Gallus gallus EIF4H, Eukaryotic translation initiation factor 4H [F1NYA2]

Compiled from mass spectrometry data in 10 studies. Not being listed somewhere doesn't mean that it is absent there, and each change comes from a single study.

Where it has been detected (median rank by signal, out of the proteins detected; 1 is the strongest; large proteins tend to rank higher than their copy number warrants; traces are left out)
midbrain	#290 of 5800 (1 study)
brain	#320 of 6300 (1 study)
DT40 cells	#410 of 5100 (2 studies, 360 to 460)
chondrogenic micromass culture	#620 of 5900 (1 study)
liver	#700 of 5300 (1 study)
breast muscle	#470 of 1300 (1 study)
bursa of Fabricius (Gallus gallus with Reticuloendotheliosis virus)	#1100 of 5600 (1 study)
skeletal muscle	#500 of 1000 (1 study)

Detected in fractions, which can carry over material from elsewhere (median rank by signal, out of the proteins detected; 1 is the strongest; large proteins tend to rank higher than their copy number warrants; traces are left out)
DT40 cells, chromatin	#280 of 4200 (1 study)

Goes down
chondrogenic micromass cultures from chicken embryonic limb bud chondroprogenitor cells; day 15 vs day 1 of chondrogenic culture: 2-fold (n=3)
chondrogenic micromass cultures from chicken embryonic limb bud chondroprogenitor cells; day 6 vs day 1 of chondrogenic culture: 3-fold (n=3)

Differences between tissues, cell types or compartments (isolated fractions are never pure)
Gallus gallus embryo cells; migrasomes (collagen) vs cell body: 1.9-fold lower (n=3)
Gallus gallus embryo cells; migrasomes (trypsin) vs cell body: 2.2-fold lower (n=2)